== Saposin B-type domain-containing protein (CNPY2) in Sus scrofa ==

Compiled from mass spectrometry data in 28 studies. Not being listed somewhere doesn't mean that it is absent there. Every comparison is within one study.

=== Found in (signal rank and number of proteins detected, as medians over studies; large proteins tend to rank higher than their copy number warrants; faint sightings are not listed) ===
• pancreas | #260 of 6500 (2 studies, 220 to 300)
• pancreatic ductal organoids | #640 of 8300 (1 study)
• articular cartilage | #210 of 520 (1 study)
• liver | #560 of 3700 (2 studies, 460 to 660)
• skeletal muscle | #280 of 780 (1 study)
• endometrium | #770 of 5100 (1 study)
• oocytes | #510 of 1700 (1 study)
• duodenum | #730 of 3500 (1 study)
• ileum | #780 of 3300 (1 study)
• heart left ventricle | #880 of 3500 (1 study)
• distal colon | #900 of 3200 (1 study)
• airway leukocytes | #830 of 2400 (1 study)
• fermented sausage (Sus scrofa with Lactococcus lactis) | #750 of 1900 (1 study)
• cecum | #1000 of 3500 (1 study)
• vocal fold | #720 of 1600 (1 study)
• stomach fundus | #900 of 2400 (1 study)
• lung | #1300 of 4600 (1 study)
• jejunum | #1100 of 3500 (1 study)
• granulosa cells | #1300 of 4300 (1 study)
• proximal colon | #1200 of 3500 (1 study)
• left atrium | #1600 of 5200 (1 study)
• left ventricle | #1600 of 5000 (1 study)
• right atrium | #1600 of 5200 (1 study)
• right ventricle | #1600 of 5000 (1 study)
• lung | #1500 of 4200 (2 studies, 1100 to 1900)
• IPEC-J2 cells (Sus scrofa with Salmonella enterica) | #1000 of 2100 (1 study)
• longissimus dorsi muscle | #1700 of 5100 (1 study)
• cerebral cortex | #1600 of 4600 (1 study)
• lung upper lobe | #1400 of 2900 (1 study)
• peripheral blood mononuclear cells | #1300 of 2800 (1 study)
• caudate nucleus | #1800 of 5100 (1 study)
• lung lower lobe | #1500 of 3200 (1 study)
• IPEC-J2 cells | #1300 of 2000 (1 study)
• stomach pylorus | #1600 of 3000 (1 study)
• skeletal muscle | #1600 of 3000 (1 study)
• anterior pituitary cells | #2600 of 6400 (1 study)
• kidney | #1900 of 3300 (1 study)
• pituitary gland | #3600 of 6400 (1 study)

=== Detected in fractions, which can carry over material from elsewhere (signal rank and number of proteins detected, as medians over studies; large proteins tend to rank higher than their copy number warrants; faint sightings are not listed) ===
• liver, microsomes | #310 of 1800 (1 study)